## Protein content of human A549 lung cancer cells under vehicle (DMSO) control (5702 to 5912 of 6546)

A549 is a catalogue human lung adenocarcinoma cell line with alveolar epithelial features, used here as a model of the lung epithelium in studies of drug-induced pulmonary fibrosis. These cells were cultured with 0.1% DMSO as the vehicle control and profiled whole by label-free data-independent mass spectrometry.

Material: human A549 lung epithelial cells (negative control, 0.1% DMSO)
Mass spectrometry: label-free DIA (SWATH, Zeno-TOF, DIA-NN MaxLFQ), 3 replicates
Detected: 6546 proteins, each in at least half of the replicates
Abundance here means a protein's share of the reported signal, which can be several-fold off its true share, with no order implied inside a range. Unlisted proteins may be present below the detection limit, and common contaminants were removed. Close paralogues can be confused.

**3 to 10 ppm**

| Gene | Accession | Description |
| --- | --- | --- |
| ABCB1 | P08183 | ATP-dependent translocase ABCB1 |
| ABHD13 | Q7L211 | Protein ABHD13 |
| ABHD17C | Q6PCB6 | Alpha/beta hydrolase domain-containing protein 17C |
| ACCS | Q96QU6 | 1-aminocyclopropane-1-carboxylate synthase-like protein 1 |
| ADAM15 | Q13444 | Disintegrin and metalloproteinase domain-containing protein 15 |
| ADAT3 | Q96EY9 | Probable inactive tRNA-specific adenosine deaminase-like protein 3 |
| ADCY3 | O60266 | Adenylate cyclase type 3 |
| ADGRG6 | Q86SQ4 | Adhesion G-protein coupled receptor G6 |
| AFAP1L2 | Q8N4X5 | Actin filament-associated protein 1-like 2 |
| AJUBA | Q96IF1 | LIM domain-containing protein ajuba |
| ALKBH3 | Q96Q83 | Alpha-ketoglutarate-dependent dioxygenase alkB homolog 3 |
| AMN1 | Q8IY45 | Protein AMN1 homolog |
| ANAPC16 | Q96DE5 | Anaphase-promoting complex subunit 16 |
| ANKRD54 | Q6NXT1 | Ankyrin repeat domain-containing protein 54 |
| ANTKMT | Q9BQD7 | Adenine nucleotide translocase lysine N-methyltransferase |
| ANTXR1 | Q9H6X2 | Anthrax toxin receptor 1 |
| AP4E1 | Q9UPM8 | AP-4 complex subunit epsilon-1 |
| ARFRP1 | Q13795 | ADP-ribosylation factor-related protein 1 |
| ARHGEF16 | Q5VV41 | Rho guanine nucleotide exchange factor 16 |
| ARL4C | P56559 | ADP-ribosylation factor-like protein 4C |
| ASAP2 | O43150 | Arf-GAP with SH3 domain, ANK repeat and PH domain-containing protein 2 |
| ATG13 | O75143 | Autophagy-related protein 13 |
| ATP13A3 | Q9H7F0 | Polyamine-transporting ATPase 13A3 |
| AZGP1 | P25311 | Zinc-alpha-2-glycoprotein |
| BAIAP2 | Q9UQB8 | BAR/IMD domain-containing adapter protein 2 |
| BDH1 | Q02338 | D-beta-hydroxybutyrate dehydrogenase, mitochondrial |
| BMP2K | Q9NSY1 | BMP-2-inducible protein kinase |
| BMPR1A | P36894 | Bone morphogenetic protein receptor type-1A |
| BRD8 | Q9H0E9 | Bromodomain-containing protein 8 |
| BRD9 | Q9H8M2 | Bromodomain-containing protein 9 |
| C1orf174 | Q8IYL3 | UPF0688 protein C1orf174 |
| CAMKK2 | Q96RR4 | Calcium/calmodulin-dependent protein kinase kinase 2 |
| CASP10 | Q92851 | Caspase-10 |
| CBX1 | P83916 | Chromobox protein homolog 1 |
| CBX4 | O00257 | E3 SUMO-protein ligase CBX4 |
| CCDC117 | Q8IWD4 | Coiled-coil domain-containing protein 117 |
| CD68 | P34810 | Macrosialin |
| CDC42EP1 | Q00587 | Cdc42 effector protein 1 |
| CDK13 | Q14004 | Cyclin-dependent kinase 13 |
| CDK19 | Q9BWU1 | Cyclin-dependent kinase 19 |
| CDR2L | Q86X02 | Cerebellar degeneration-related protein 2-like |
| CFAP36 | Q96G28 | Cilia- and flagella-associated protein 36 |
| CHN1 | P15882 | N-chimaerin |
| CLCN3 | P51790 | H(+)/Cl(-) exchange transporter 3 |
| CNNM1 | Q9NRU3 | Metal transporter CNNM1 |
| COL6A1 | P12109 | Collagen alpha-1(VI) chain |
| CXXC1 | Q9P0U4 | CXXC-type zinc finger protein 1 |
| CYB5R4 | Q7L1T6 | Cytochrome b5 reductase 4 |
| DCAF10 | Q5QP82 | DDB1- and CUL4-associated factor 10 |
| DCP1B | Q8IZD4 | mRNA-decapping enzyme 1B |
| DENND4B | O75064 | DENN domain-containing protein 4B |
| DENND6A | Q8IWF6 | Protein DENND6A |
| DGLUCY | Q7Z3D6 | D-glutamate cyclase, mitochondrial |
| DIP2A | Q14689 | Disco-interacting protein 2 homolog A |
| DNAJC16 | Q9Y2G8 | DnaJ homolog subfamily C member 16 |
| DYM | Q7RTS9 | Dymeclin |
| EFNB1 | P98172 | Ephrin-B1 |
| EHMT1 | Q9H9B1 | Histone-lysine N-methyltransferase EHMT1 |
| EIF4ENIF1 | Q9NRA8 | Eukaryotic translation initiation factor 4E transporter |
| ENTPD5 | O75356 | Nucleoside diphosphate phosphatase ENTPD5 |
| ERCC5 | P28715 | DNA excision repair protein ERCC-5 |
| ESRRA | P11474 | Steroid hormone receptor ERR1 |
| EVPL | Q92817 | Envoplakin |
| EZH2 | Q15910 | Histone-lysine N-methyltransferase EZH2 |
| FASTKD3 | Q14CZ7 | FAST kinase domain-containing protein 3, mitochondrial |
| FHIP2B | Q86V87 | FHF complex subunit HOOK-interacting protein 2B |
| FKBP14 | Q9NWM8 | Peptidyl-prolyl cis-trans isomerase FKBP14 |
| FNBP1 | Q96RU3 | Formin-binding protein 1 |
| GJA1 | P17302 | Gap junction alpha-1 protein |
| GLIPR1 | P48060 | Glioma pathogenesis-related protein 1 |
| GPR107 | Q5VW38 | Protein GPR107 |
| GPR180 | Q86V85 | Integral membrane protein GPR180 |
| GPRIN2 | O60269 | G protein-regulated inducer of neurite outgrowth 2 |
| GRK6 | P43250 | G protein-coupled receptor kinase 6 |
| GTF2H1 | P32780 | General transcription factor IIH subunit 1 |
| GTPBP3 | Q969Y2 | 5-taurinomethyluridine-[tRNA] synthase subunit GTPB3, mitochondrial |
| HAUS1 | Q96CS2 | HAUS augmin-like complex subunit 1 |
| HDAC8 | Q9BY41 | Histone deacetylase 8 |
| HECTD4 | Q9Y4D8 | Probable E3 ubiquitin-protein ligase HECTD4 |
| HERC5 | Q9UII4 | E3 ISG15--protein ligase HERC5 |
| HERC6 | Q8IVU3 | Probable E3 ubiquitin-protein ligase HERC6 |
| HID1 | Q8IV36 | Protein HID1 |
| HIRA | P54198 | Protein HIRA |
| HLA-DMA | P28067 | HLA class II histocompatibility antigen, DM alpha chain |
| HMGCR | P04035 | 3-hydroxy-3-methylglutaryl-coenzyme A reductase |
| HSD17B14 | Q9BPX1 | L-fucose dehydrogenase |
| HSPB8 | Q9UJY1 | Heat shock protein beta-8 |
| IFT122 | Q9HBG6 | Intraflagellar transport protein 122 homolog |
| IFT172 | Q9UG01 | Intraflagellar transport protein 172 homolog |
| IFT22 | Q9H7X7 | Intraflagellar transport protein 22 homolog |
| IFT52 | Q9Y366 | Intraflagellar transport protein 52 homolog |
| IFT88 | Q13099 | Intraflagellar transport protein 88 homolog |
| IMPACT | Q9P2X3 | Protein IMPACT |
| INCENP | Q9NQS7 | Inner centromere protein |
| INPP4B | O15327 | Inositol polyphosphate 4-phosphatase type II |
| IRAK4 | Q9NWZ3 | Interleukin-1 receptor-associated kinase 4 |
| KHDC4 | Q7Z7F0 | KH homology domain-containing protein 4 |
| KIAA1671 | Q9BY89 | Uncharacterized protein KIAA1671 |
| KIF15 | Q9NS87 | Kinesin-like protein KIF15 |
| KLHL11 | Q9NVR0 | Kelch-like protein 11 |
| KLHL42 | Q9P2K6 | Kelch-like protein 42 |
| LETMD1 | Q6P1Q0 | LETM1 domain-containing protein 1 |
| LGR4 | Q9BXB1 | Leucine-rich repeat-containing G-protein coupled receptor 4 |
| LIG4 | P49917 | DNA ligase 4 |
| LRRC58 | Q96CX6 | Leucine-rich repeat-containing protein 58 |
| LUM | P51884 | Lumican |
| MAP2K5 | Q13163 | Dual specificity mitogen-activated protein kinase kinase 5 |
| MAPKAP1 | Q9BPZ7 | Target of rapamycin complex 2 subunit MAPKAP1 |
| MBD2 | Q9UBB5 | Methyl-CpG-binding domain protein 2 |
| MOCOS | Q96EN8 | Molybdenum cofactor sulfurase |
| MORC4 | Q8TE76 | MORC family CW-type zinc finger protein 4 |
| MRPL50 | Q8N5N7 | Large ribosomal subunit protein mL50 |
| MTFR1L | Q9H019 | Mitochondrial fission regulator 1-like |
| MTMR3 | Q13615 | Phosphatidylinositol-3,5-bisphosphate 3-phosphatase MTMR3 |
| NDC80 | O14777 | Kinetochore protein NDC80 homolog |
| NDUFB7 | P17568 | NADH dehydrogenase [ubiquinone] 1 beta subcomplex subunit 7 |
| NDUFS6 | O75380 | NADH dehydrogenase [ubiquinone] iron-sulfur protein 6, mitochondrial |
| NEBL | O76041 | Nebulette |
| NEIL2 | Q969S2 | Endonuclease 8-like 2 |
| NHSL1 | Q5SYE7 | NHS-like protein 1 |
| NOL3 | O60936 | Nucleolar protein 3 |
| NOTCH3 | Q9UM47 | Neurogenic locus notch homolog protein 3 |
| NRBP2 | Q9NSY0 | Nuclear receptor-binding protein 2 |
| NRDE2 | Q9H7Z3 | Nuclear exosome regulator NRDE2 |
| NUSAP1 | Q9BXS6 | Nucleolar and spindle-associated protein 1 |
| PACC1 | Q9H813 | Proton-activated chloride channel |
| PANK3 | Q9H999 | Pantothenate kinase 3 |
| PDCD5 | O14737 | Programmed cell death protein 5 |
| PDE1C | Q14123 | Dual specificity calcium/calmodulin-dependent 3',5'-cyclic nucleotide phosphodiesterase 1C |
| PDK1 | Q15118 | [Pyruvate dehydrogenase (acetyl-transferring)] kinase isozyme 1, mitochondrial |
| PEX16 | Q9Y5Y5 | Peroxisomal membrane protein PEX16 |
| PEX3 | P56589 | Peroxisomal biogenesis factor 3 |
| PHYHIPL | Q96FC7 | Phytanoyl-CoA hydroxylase-interacting protein-like |
| PIAS1 | O75925 | E3 SUMO-protein ligase PIAS1 |
| PIKFYVE | Q9Y2I7 | 1-phosphatidylinositol 3-phosphate 5-kinase |
| PIP4P2 | Q8N4L2 | Type 2 phosphatidylinositol 4,5-bisphosphate 4-phosphatase |
| PLEKHM1 | Q9Y4G2 | Pleckstrin homology domain-containing family M member 1 |
| PNKD | Q8N490 | Probable thioesterase PNKD |
| PNPLA2 | Q96AD5 | Patatin-like phospholipase domain-containing protein 2 |
| PRKAR1B | P31321 | cAMP-dependent protein kinase type I-beta regulatory subunit |
| PRKD1 | Q15139 | Serine/threonine-protein kinase D1 |
| PYROXD1 | Q8WU10 | Pyridine nucleotide-disulfide oxidoreductase domain-containing protein 1 |
| RAB20 | Q9NX57 | Ras-related protein Rab-20 |
| RAB6B | Q9NRW1 | Ras-related protein Rab-6B |
| RAD17 | O75943 | Cell cycle checkpoint protein RAD17 |
| RASAL2 | Q9UJF2 | Ras GTPase-activating protein nGAP |
| RBM15B | Q8NDT2 | Putative RNA-binding protein 15B |
| REPIN1 | Q9BWE0 | DNA-binding protein REPIN1 |
| RIN2 | Q8WYP3 | Ras and Rab interactor 2 |
| RINT1 | Q6NUQ1 | RAD50-interacting protein 1 |
| RIOK1 | Q9BRS2 | Serine/threonine-protein kinase RIO1 |
| RIOK2 | Q9BVS4 | Serine/threonine-protein kinase RIO2 |
| ROBO1 | Q9Y6N7 | Roundabout homolog 1 |
| ROGDI | Q9GZN7 | Protein rogdi homolog |
| RPAP1 | Q9BWH6 | RNA polymerase II-associated protein 1 |
| RPUSD4 | Q96CM3 | Pseudouridylate synthase RPUSD4, mitochondrial |
| RUFY2 | Q8WXA3 | RUN and FYVE domain-containing protein 2 |
| RUSC2 | Q8N2Y8 | AP-4 complex accessory subunit RUSC2 |
| S100A16 | Q96FQ6 | Protein S100-A16 |
| S100A3 | P33764 | Protein S100-A3 |
| SAMD1 | Q6SPF0 | Sterile alpha motif domain-containing protein 1 |
| SAMD9 | Q5K651 | Sterile alpha motif domain-containing protein 9 |
| SEPHS2 | Q99611 | Selenide, water dikinase 2 |
| SETD2 | Q9BYW2 | Histone-lysine N-methyltransferase SETD2 |
| SETDB2 | Q96T68 | Histone-lysine N-methyltransferase SETDB2 |
| SFXN2 | Q96NB2 | Sideroflexin-2 |
| SGF29 | Q96ES7 | SAGA-associated factor 29 |
| SHB | Q15464 | SH2 domain-containing adapter protein B |
| SLC16A3 | O15427 | Monocarboxylate transporter 4 |
| SLC18B1 | Q6NT16 | MFS-type transporter SLC18B1 |
| SLC23A1 | Q9UHI7 | Solute carrier family 23 member 1 |
| SLC25A16 | P16260 | Solute carrier family 25 member 16 |
| SLC30A9 | Q6PML9 | Proton-coupled zinc antiporter SLC30A9, mitochondrial |
| SLC5A3 | P53794 | Sodium/myo-inositol cotransporter |
| SLC9A8 | Q9Y2E8 | Sodium/hydrogen exchanger 8 |
| SMG6 | Q86US8 | Telomerase-binding protein EST1A |
| SNX11 | Q9Y5W9 | Sorting nexin-11 |
| SPEN | Q96T58 | Msx2-interacting protein |
| STEAP1 | Q9UHE8 | STEAP1 protein |
| SUPT7L | O94864 | STAGA complex 65 subunit gamma |
| TAF1/TAF1L | P21675 | Transcription initiation factor TFIID subunit 1 |
| TAOK2 | Q9UL54 | Serine/threonine-protein kinase TAO2 |
| TAPT1 | Q6NXT6 | Transmembrane anterior posterior transformation protein 1 homolog |
| TCTN3 | Q6NUS6 | Tectonic-3 |
| TGFB1 | P01137 | Transforming growth factor beta-1 proprotein |
| THAP11 | Q96EK4 | THAP domain-containing protein 11 |
| THEM4 | Q5T1C6 | Acyl-coenzyme A thioesterase THEM4 |
| THOC7 | Q6I9Y2 | THO complex subunit 7 |
| TIMP1 | P01033 | Metalloproteinase inhibitor 1 |
| TLE5 | Q08117 | TLE family member 5 |
| TMEM102 | Q8N9M5 | Transmembrane protein 102 |
| TMEM129 | A0AVI4 | E3 ubiquitin-protein ligase TM129 |
| TMEM59 | Q9BXS4 | Transmembrane protein 59 |
| TNRC6B | Q9UPQ9 | Trinucleotide repeat-containing gene 6B protein |
| TOM1L2 | Q6ZVM7 | TOM1-like protein 2 |
| TRAPPC10 | P48553 | Trafficking protein particle complex subunit 10 |
| TRAPPC6B | Q86SZ2 | Trafficking protein particle complex subunit 6B |
| TREX1 | Q9NSU2 | Three-prime repair exonuclease 1 |
| TTC21B | Q7Z4L5 | Tetratricopeptide repeat protein 21B |
| TTK | P33981 | Dual specificity protein kinase TTK |
| TTL | Q8NG68 | Tubulin--tyrosine ligase |
| TVP23C/TVP23B | Q96ET8 | Golgi apparatus membrane protein TVP23 homolog C |
| UGT1A6 | P19224 | UDP-glucuronosyltransferase 1A6 |
| VPS8 | Q8N3P4 | Vacuolar protein sorting-associated protein 8 homolog |
| WDCP | Q9H6R7 | WD repeat and coiled-coil-containing protein |
| WDR47 | O94967 | WD repeat-containing protein 47 |
| WRN | Q14191 | Bifunctional 3'-5' exonuclease/ATP-dependent helicase WRN |
| WWP1 | Q9H0M0 | NEDD4-like E3 ubiquitin-protein ligase WWP1 |
| YEATS4 | O95619 | YEATS domain-containing protein 4 |
| ZBED1 | O96006 | E3 SUMO-protein ligase ZBED1 |
| ZNF24 | P17028 | Zinc finger protein 24 |